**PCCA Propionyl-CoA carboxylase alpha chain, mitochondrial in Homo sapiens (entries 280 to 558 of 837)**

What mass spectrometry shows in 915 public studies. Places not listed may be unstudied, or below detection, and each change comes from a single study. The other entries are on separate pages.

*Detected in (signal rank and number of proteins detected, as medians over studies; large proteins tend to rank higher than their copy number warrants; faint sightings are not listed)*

NBL-S cells	rank 1800 of 3900 (1 study)
iris	rank 1500 of 2800 (1 study)
lung tumor	rank 2100 of 5700 (4 studies, 1400 to 2800)
temporal lobe	rank 1700 of 3800 (1 study)
brain endothelial cells	rank 2600 of 8500 (1 study)
blood outgrowth endothelial cells	rank 2600 of 8300 (1 study)
peripheral blood AML blasts	rank 2100 of 5500 (1 study)
platelets	rank 1700 of 3500 (4 studies, 750 to 2300)
skin mast cells	rank 1600 of 2900 (1 study)
neurons	rank 2200 of 5800 (1 study)
skin	rank 2000 of 4700 (5 studies, 1200 to 3000)
LUHMES cells	rank 2000 of 4700 (2 studies)
PL-21 cells	rank 2200 of 5700 (1 study)
AML cells	rank 2200 of 5800 (4 studies, 2000 to 3000)
embryoid bodies	rank 2500 of 7200 (1 study)
BT-549 cells	rank 2400 of 7000 (3 studies, 2200 to 3000)
intestinal epithelial cell monolayers	rank 2200 of 5500 (1 study)
SNU-423 cells	rank 2400 of 6600 (1 study)
MV4-11 cells	rank 2400 of 6700 (5 studies, 1400 to 3600)
placenta barrier model	rank 2500 of 7000 (1 study)
CD4+ CAR-T cells	rank 2100 of 5100 (1 study)
neural progenitor cells	rank 2500 of 7300 (3 studies, 1600 to 2800)
liver sinusoidal endothelial cells	rank 2500 of 6800 (1 study)
Hs 578T cells	rank 2300 of 5800 (1 study)
mitral valve	rank 1600 of 3000 (1 study)
ML-2 cells	rank 2300 of 5800 (1 study)
KM12SM cells	rank 2500 of 6700 (1 study)
patient-derived glioblastoma cells	rank 1900 of 4100 (1 study)
T-REx-293 cells	rank 2800 of 8900 (1 study)
T47D cells	rank 2100 of 4800 (7 studies, 1300 to 3000)
Huh7 cells	rank 2600 of 7500 (8 studies, middle half 2500 to 3100)
aortic endothelial cells	rank 2400 of 6100 (2 studies, 2300 to 2400)
double-positive cells	rank 2300 of 5800 (1 study)
SK-OV-3 cells	rank 1600 of 2900 (1 study)
MRC-5 cells	rank 2300 of 5900 (1 study)
internal thoracic artery endothelial cells	rank 1700 of 3000 (1 study)
pluripotent stem cells	rank 2300 of 5600 (1 study)
mammary xenograft tumor (Homo sapiens with Mus musculus)	rank 2700 of 8100 (1 study)
jejunal enteroids	rank 2500 of 6700 (1 study)
THP-1 cells	rank 2400 of 6100 (9 studies, middle half 2000 to 2900)
pluripotent stem cell-derived neurons	rank 2000 of 4100 (1 study)
diffuse intrinsic pontine glioma cells	rank 1900 of 3800 (1 study)
SW1990 cells	rank 2600 of 7000 (1 study)
iPS cells	rank 1900 of 3800 (4 studies, 1700 to 4100)
mesenchymal stem cells	rank 2600 of 7200 (2 studies, 1500 to 3700)
Huh7 cells (Homo sapiens with Severe acute respiratory syndrome coronavirus 2)	rank 2700 of 7600 (1 study)
BE(2)-C cells	rank 2700 of 7400 (1 study)
MM6 cells	rank 2400 of 5900 (1 study)
intrahepatic cholangiocarcinoma cell lines	rank 1600 of 2700 (1 study)
SH-SY5Y cells	rank 2700 of 7500 (11 studies, middle half 2300 to 3800)
umbilical vein endothelial cells	rank 2400 of 6200 (2 studies, 2400 to 2500)
femoral artery	rank 1900 of 3600 (1 study)
macrophages	rank 1900 of 3600 (2 studies, 1700 to 2100)
HT-29 cells	rank 2900 of 8300 (4 studies, 1100 to 3600)
MRC-5 cells (Homo sapiens with Simian adenovirus Y25 with Severe acute respiratory syndrome coronavirus 2)	rank 2400 of 5900 (1 study)
MEL202 R625G-DEG cells	rank 2800 of 7900 (1 study)
OPM-2 cells	rank 2800 of 8100 (1 study)
naive pluripotent stem cells	rank 2100 of 4300 (1 study)
HT-1080 cells	rank 2900 of 8500 (2 studies, 2800 to 3000)
DLD-1 cells	rank 2600 of 6600 (5 studies, 1700 to 3900)
Flp-In T-REx 293 cells	rank 2900 of 8300 (1 study)
RH36 cells	rank 2100 of 4300 (1 study)
chronic lymphocytic leukemia cells	rank 2000 of 3800 (3 studies, 1900 to 2600)
pancreatic tumor epithelium	rank 1800 of 3200 (1 study)
urine	rank 1500 of 2300 (2 studies, 1300 to 1800)
Mast97 cells	rank 3000 of 8700 (1 study)
CD4+CCR6+ T cells	rank 2300 of 5000 (1 study)
tumor pericytes	rank 2400 of 5600 (1 study)
HEL92.1.7 cells	rank 2500 of 5800 (1 study)
PSN1 cells	rank 3000 of 8900 (1 study)
synovial fibroblasts	rank 2500 of 6000 (1 study)
THP-1 macrophages	rank 2400 of 5500 (6 studies, 670 to 3400)
A549 cells	rank 2700 of 6700 (22 studies, middle half 2400 to 3300)
PEO1 cells	rank 2600 of 6300 (1 study)
CHLA-266 cells	rank 1700 of 2700 (1 study)
T24 cells	rank 2900 of 7700 (2 studies, 2200 to 3600)
MCF7 and T47D cells	rank 2800 of 7400 (1 study)
telencephalic organoids	rank 2500 of 5900 (1 study)
SU.86.86 cells	rank 2900 of 7900 (1 study)
paraganglioma	rank 1900 of 3500 (1 study)
epithelium overlying fibroblastic foci	rank 1700 of 2500 (1 study)
cultured breast cell line	rank 2700 of 6900 (1 study)
placental villi	rank 1900 of 3200 (1 study)
pancreatic cancer cells	rank 2600 of 6300 (3 studies, 1700 to 3600)
mesangial cells	rank 2700 of 6800 (1 study)
iPSC-derived myoblasts	rank 2500 of 5700 (1 study)
Ewing sarcoma xenograft tumors (Homo sapiens with Mus musculus)	rank 2500 of 5600 (1 study)
high-grade glioma	rank 1900 of 3500 (2 studies, 1600 to 2300)
esophageal epithelium	rank 1700 of 2500 (1 study)
urinary bladder	rank 2300 of 4600 (1 study)
cultured cancer cells	rank 3000 of 8300 (1 study)
NCI-H929 cells	rank 3100 of 8500 (1 study)
SW1710 cells	rank 1700 of 2500 (1 study)
iPSC-derived podocytes	rank 2000 of 3400 (1 study)
differentiated neurons	rank 1900 of 3200 (1 study)
RT-112 cells	rank 1700 of 2600 (1 study)
HBEC3-KT cells	rank 2300 of 4600 (1 study)
alveolar type 2 epithelial cells	rank 1700 of 2600 (1 study)
SK-BR-3 cells	rank 2500 of 5600 (1 study)
MD55A3 cells	rank 3000 of 7700 (1 study)
SIG-M5 cells	rank 2600 of 5800 (1 study)
MAST109 cells	rank 3200 of 8700 (1 study)
monocytes	rank 1800 of 2800 (1 study)
iPSC-derived astrocytes (Homo sapiens with JC polyomavirus)	rank 3000 of 7600 (1 study)
UPMM2 cells	rank 1900 of 3000 (1 study)
MCF-7 cells	rank 2900 of 6700 (16 studies, middle half 2500 to 3500)
skin-derived mast cells	rank 2200 of 4100 (1 study)
22Rv1 cells	rank 2900 of 6700 (3 studies, 2600 to 3200)
placental villi (Homo sapiens with Zika virus)	rank 2000 of 3200 (1 study)
H4 cells	rank 2500 of 5100 (1 study)
fibroblasts	rank 2900 of 6800 (5 studies, 2400 to 3400)
fibroblasts (Homo sapiens with Murine respirovirus)	rank 3000 of 7300 (1 study)
cytotrophoblast progenitor cells	rank 1900 of 2900 (1 study)
293T cells	rank 3100 of 7600 (1 study)
cartilage chondrocytes	rank 2000 of 3100 (1 study)
KG-1a cells	rank 2800 of 6000 (1 study)
Huh1 cells	rank 2800 of 5900 (2 studies, 2400 to 3100)
endothelial cells	rank 2400 of 4300 (1 study)
keratinocytes	rank 2400 of 4300 (3 studies, 2100 to 3000)
293T cells (Homo sapiens with Severe acute respiratory syndrome coronavirus 2)	rank 3200 of 7600 (1 study)
oral squamous cell carcinoma	rank 2500 of 4600 (1 study)
skin organoid epidermis	rank 3100 of 7100 (1 study)
gastric cancer cell lines	rank 3200 of 7500 (1 study)
monocytes (Homo sapiens with Zika virus)	rank 2000 of 2800 (1 study)
Capan-2 cells	rank 2600 of 4900 (1 study)
SW480 cells	rank 3200 of 7400 (6 studies, 1900 to 4300)
A2780 cells	rank 3300 of 7600 (2 studies, 2200 to 4300)
osteoblasts	rank 3200 of 7100 (1 study)
1321N1 cells	rank 3900 of 11000 (1 study)
memory T cells	rank 2800 of 5500 (1 study)
CD8+ CAR-T cells	rank 3000 of 6400 (1 study)
SW480 and SW620 cells	rank 2300 of 3700 (1 study)
NALM-6 cells	rank 3400 of 8100 (1 study)
giant cell tumor of bone cells	rank 3200 of 7000 (1 study)
LOUCY cells	rank 2300 of 3600 (1 study)
KGN cells	rank 2600 of 4600 (2 studies, 2500 to 2700)
hippocampal graft (Homo sapiens with Mus musculus)	rank 3300 of 7600 (1 study)
OKF6/TERT1 cells	rank 2500 of 4100 (1 study)
NB4 cells	rank 2700 of 4900 (2 studies, 2100 to 3200)
HEK293 cells	rank 3200 of 7100 (26 studies, middle half 3000 to 3600)
naive T cells	rank 2800 of 5400 (1 study)
pleura	rank 2900 of 5500 (1 study)
OCI-AML2 cells	rank 3000 of 6100 (1 study)
foreskin fibroblasts	rank 3300 of 7200 (1 study)
bone marrow mesenchymal stromal cells	rank 3000 of 5800 (1 study)
HPAC cells	rank 3000 of 6100 (1 study)
RPMI-8226 cells	rank 3100 of 6200 (2 studies, 3000 to 3100)
iPSC-derived endothelial cells	rank 3200 of 6700 (1 study)
A-498 cells	rank 3400 of 7400 (1 study)
1BR3-hTERT cells	rank 3400 of 7400 (1 study)
OE19 cells	rank 2200 of 3200 (1 study)
HUVEC	rank 3400 of 7500 (4 studies, 2700 to 4000)
head and neck squamous cell carcinoma tumor	rank 3800 of 9200 (1 study)
bone marrow mesenchymal stem cells	rank 3000 of 5500 (2 studies, 2500 to 3500)
articular chondrocytes	rank 3400 of 7200 (1 study)
skull bone marrow	rank 2600 of 4300 (1 study)
CD34+ bone marrow cells	rank 2600 of 4100 (1 study)
PEER cells	rank 2300 of 3400 (1 study)
MOLM-13 cells	rank 3500 of 7600 (2 studies, 2600 to 4400)
Ishikawa cells	rank 3000 of 5400 (2 studies, 2600 to 3300)
lung microvascular endothelial cells	rank 2700 of 4600 (1 study)
iPSC-derived cardiomyocyte differentiation culture	rank 2700 of 4400 (1 study)
HSMM-C3 cells	rank 2600 of 4100 (1 study)
sperm	rank 3300 of 6800 (2 studies, 2700 to 4000)
pelvis	rank 3000 of 5400 (1 study)
LX-2 cells	rank 3500 of 7300 (2 studies, 2900 to 4100)
KURAMOCHI cells	rank 2900 of 5100 (1 study)
DKFZ-BT66 cells	rank 3100 of 5700 (1 study)
UT-7 cells	rank 3100 of 5900 (1 study)
SK-MEL-28 cells	rank 4300 of 11000 (1 study)
coronary artery endothelial cells	rank 2900 of 4800 (1 study)
SK-N-BE(2) cells	rank 3400 of 6600 (2 studies, 3300 to 3400)
KM12 cells	rank 3100 of 5500 (2 studies, 1900 to 4200)
T2 cells	rank 2800 of 4700 (1 study)
MIA PaCa-2 cells	rank 3400 of 6500 (4 studies, 2800 to 3600)
SUM159PT cells	rank 3400 of 6400 (2 studies, 2900 to 3800)
skull	rank 3000 of 5100 (1 study)
MDA-MB-231 cells	rank 3600 of 7300 (8 studies, middle half 2900 to 4700)
2-cell embryo	rank 3300 of 6100 (1 study)
HCT116 cells	rank 3400 of 6700 (16 studies, middle half 3100 to 4100)
hESC-derived organoids	rank 3600 of 7200 (1 study)
vertebra	rank 3200 of 5700 (1 study)
HCC1937 cells	rank 2700 of 4100 (1 study)
skin fibroblasts	rank 3000 of 5000 (4 studies, 2700 to 4700)
PC-3 cells	rank 3500 of 6900 (7 studies, 2100 to 3900)
organotypic epidermis	rank 3500 of 6700 (1 study)
C-28/I2 cells	rank 2600 of 3800 (1 study)
HaCaT cells	rank 3900 of 8400 (3 studies, 3500 to 4600)
OVCAR-8 cells	rank 3400 of 6300 (2 studies, 3100 to 3600)
OCI-AML3 cells	rank 3300 of 6000 (1 study)
HMC3 cells	rank 3900 of 8100 (2 studies, 3200 to 4500)
SKM-1 cells	rank 3300 of 6000 (1 study)
EOL-1 cells	rank 3300 of 5900 (1 study)
fibroblasts (Homo sapiens with human cytomegalovirus)	rank 3500 of 6600 (1 study)
A375 cells	rank 3700 of 7400 (6 studies, 3200 to 4500)
A673 cells	rank 3300 of 5900 (2 studies, 2500 to 4100)
osteosarcoma cells	rank 3700 of 7100 (1 study)
HaCaT cells (Homo sapiens with Human alphaherpesvirus 1)	rank 3300 of 5800 (1 study)
NCI-H1975 cells	rank 3900 of 7900 (1 study)
brain microvascular endothelial cells	rank 3600 of 6500 (2 studies, 3500 to 3600)
SaOS-2 cells	rank 3700 of 7000 (1 study)
AGS cells	rank 3200 of 5300 (3 studies, 3200 to 3700)
NCI-H2030 cells	rank 3500 of 6200 (1 study)
MFM223 and MDA-MB-231 cells	rank 3700 of 6900 (1 study)
trophectoderm-like cells	rank 4200 of 8600 (1 study)
A549 cells (Homo sapiens with Human adenovirus C serotype 5)	rank 3400 of 5600 (1 study)
H460 cells	rank 3600 of 6500 (1 study)
pelvis bone marrow	rank 3300 of 5500 (1 study)
MM.1S cells	rank 3400 of 5900 (7 studies, 1700 to 4200)
HAP1 cells	rank 3900 of 7600 (5 studies, 1700 to 5900)
H441 cells	rank 4000 of 7700 (2 studies, 3100 to 4800)
WM239A cells	rank 3800 of 7200 (1 study)
SEM cells	rank 4100 of 8100 (1 study)
OVCAR-3 cells	rank 4200 of 8700 (2 studies, 2900 to 5600)
LPS141 cells	rank 3700 of 6600 (1 study)
K562 cells	rank 3900 of 7400 (12 studies, middle half 3300 to 4300)
HMy2.C1R cells	rank 4000 of 7700 (1 study)
OECM-1 cells	rank 3700 of 6700 (1 study)
KG-1 cells	rank 3600 of 6000 (1 study)
luminal progenitor cells	rank 3500 of 5800 (1 study)
IGROV1 cells	rank 3300 of 5200 (1 study)
HEK293T cells	rank 3900 of 7200 (18 studies, middle half 3700 to 4600)
Calu-3 cells	rank 4000 of 7400 (2 studies, 2800 to 5100)
U-87 MG cells	rank 4000 of 7400 (3 studies, 1800 to 4300)
CD4+ T cells	rank 4100 of 7700 (2 studies, 3100 to 5000)
KMS-34 cells	rank 3200 of 4700 (1 study)
ERα-CALUX cells	rank 3200 of 4700 (1 study)
Ewing sarcoma cells	rank 4000 of 7300 (1 study)
HCT-15 cells	rank 3600 of 5900 (2 studies, 3400 to 3800)
tonsil	rank 3300 of 5000 (1 study)
PANC-1 cells	rank 3800 of 6600 (3 studies, 1000 to 5000)
T cells	rank 3500 of 5400 (1 study)
RD cells	rank 4200 of 7700 (2 studies, 2900 to 5400)
OCI-AML5 cells	rank 3600 of 5900 (1 study)
Merkel cell carcinoma xenograft tumor (Homo sapiens with Mus musculus)	rank 4900 of 11000 (1 study)
lymphoma cell lines	rank 4500 of 9100 (1 study)
OV231 cells	rank 4000 of 7200 (1 study)
Jurkat cells	rank 4000 of 7200 (8 studies, middle half 3400 to 4700)
low-grade serous ovarian carcinoma cell lines	rank 3600 of 5500 (1 study)
HFFF-TERT fibroblasts (Homo sapiens with human cytomegalovirus)	rank 3700 of 5800 (1 study)
GAMG cells	rank 3900 of 6600 (1 study)
SD-1 cells	rank 3700 of 5700 (1 study)
U2OS cells	rank 4200 of 7200 (8 studies, middle half 3100 to 5300)
SK-N-BE(2) cells (Homo sapiens with Human alphaherpesvirus 3)	rank 3700 of 5600 (1 study)
bronchial epithelial cells (Homo sapiens with Severe acute respiratory syndrome-related coronavirus)	rank 3700 of 5400 (1 study)
HFF-1 cells	rank 4200 of 7200 (2 studies, 3400 to 5000)
prostate cancer cells	rank 4500 of 8400 (2 studies, 4300 to 4700)
RCC4 cells	rank 4000 of 6300 (1 study)
A431 cells	rank 4500 of 8000 (2 studies, 4100 to 4900)
bronchial epithelial cells (Homo sapiens with Severe acute respiratory syndrome coronavirus 2)	rank 3700 of 5400 (1 study)
COR-L24 cells	rank 4600 of 8500 (1 study)
dermal fibroblasts	rank 3900 of 5800 (6 studies, 1700 to 4000)
vertebra bone marrow	rank 3800 of 5400 (1 study)
hTERT RPE-1 cells	rank 4700 of 7800 (2 studies, 4300 to 5100)
MelJuSo cells	rank 4400 of 6700 (1 study)
germinal vesicle oocytes	rank 4200 of 6000 (1 study)
colon cancer cells	rank 4200 of 6100 (1 study)
IMR-90 cells	rank 4700 of 7500 (1 study)
EA.hy926 cells	rank 4800 of 7900 (2 studies, 4200 to 5400)
QBI-293 cells	rank 4500 of 7000 (1 study)
K029A cells	rank 4400 of 6600 (1 study)
T-ALL cells	rank 4700 of 7500 (1 study)
cholangiocytes	rank 4700 of 7500 (1 study)
BLM cells	rank 4900 of 7700 (1 study)
Calu-3 cells (Homo sapiens with Severe acute respiratory syndrome coronavirus 2)	rank 5100 of 7400 (3 studies, 2900 to 5100)
SK-MEL-147 cells	rank 5500 of 8000 (1 study)

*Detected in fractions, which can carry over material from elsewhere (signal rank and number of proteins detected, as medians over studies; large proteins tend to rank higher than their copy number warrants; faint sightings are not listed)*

angular gyrus, sarkosyl-insoluble fraction	rank 25 of 7500 (1 study)
RPMI 8226 cells, cell surface	rank 52 of 2400 (1 study)
SEM cells, cell surface	rank 57 of 2400 (1 study)
BEL-1 cells, cell surface	rank 60 of 2300 (1 study)
T128 cells, cell surface	rank 67 of 2800 (1 study)
pancreatic stellate cells, cell surface	rank 63 of 1800 (1 study)
liver, mitochondria	rank 35 of 480 (1 study)
Brodmann area 39 cortex, sarkosyl-insoluble fraction	rank 56 of 1200 (1 study)
BJAB cells, cell surface	rank 55 of 940 (1 study)
myeloma plasma cells, cell surface	rank 120 of 2000 (1 study)
KOPN-8 cells, cell surface	rank 120 of 2100 (1 study)
RS4;11 cells, cell surface	rank 73 of 570 (1 study)
glomerulus, cellular fraction	rank 180 of 2300 (1 study)